Os08g0248900, Os08g0248900 protein in Oryza sativa

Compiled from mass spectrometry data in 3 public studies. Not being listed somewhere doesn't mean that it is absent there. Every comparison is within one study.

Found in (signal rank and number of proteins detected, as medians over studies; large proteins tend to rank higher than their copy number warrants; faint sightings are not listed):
- seed — no. 1300 of 6000 (1 study)
- shoot — no. 1900 of 4300 (1 study)
- shoot (Oryza sativa with Rhizoctonia solani) — no. 2000 of 4300 (1 study)
- seedling — no. 2200 of 4200 (1 study)